## At5g48960, HAD-superfamily hydrolase, subfamily IG, 5'-nucleotidase in Arabidopsis thaliana [AT5G48960]

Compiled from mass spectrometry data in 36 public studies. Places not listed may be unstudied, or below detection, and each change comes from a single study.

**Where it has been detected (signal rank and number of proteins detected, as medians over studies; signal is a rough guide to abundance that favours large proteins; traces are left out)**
cultured cells	no. 1100 of 3500 (3 studies, 800 to 1600)
leaf epidermis (Arabidopsis thaliana with Fusarium graminearum)	no. 1400 of 3600 (1 study)
leaf epidermis	no. 1500 of 3700 (1 study)
seed	no. 2200 of 7800 (1 study)
seedling	no. 1900 of 5000 (10 studies, middle half 1500 to 2400)
cell suspension culture	no. 1800 of 4800 (1 study)
whole plant	no. 1900 of 4600 (5 studies, 1600 to 2600)
shoot	no. 1900 of 4800 (4 studies, 1800 to 2300)
leaf	no. 1500 of 3000 (6 studies, 900 to 2100)
rosette	no. 2200 of 4000 (2 studies, 1600 to 2800)
root	no. 3200 of 7100 (4 studies, 2000 to 4400)

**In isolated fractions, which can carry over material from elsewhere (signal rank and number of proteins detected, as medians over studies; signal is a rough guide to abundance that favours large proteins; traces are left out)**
cell suspension culture, soluble fraction	no. 1300 of 6000 (1 study)

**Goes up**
seeds of Arabidopsis thaliana accession Cvi-0 vs seeds of Arabidopsis thaliana accession Col-0 | Cvi-0 vs Col-0, imbibed seeds, polysomal fraction | 3-fold (n=3)
whole seedlings of Arabidopsis thaliana Col-0 grown 3 days in the dark | 24 h white light vs 0 h (etiolated) | 2-fold (n=3)
whole seedlings of Arabidopsis thaliana Col-0 grown 3 days in the dark | 72 h white light vs 0 h (etiolated) | 2.4-fold (n=3)
whole seedlings of Arabidopsis thaliana Col-0 grown 3 days in the dark | 96 h white light vs 0 h (etiolated) | 2.6-fold (n=3)
seedlings of Arabidopsis thaliana Col-0 | 150 mM NaCl for 2 days vs untreated, in Col-0 | 1.5-fold (n=3)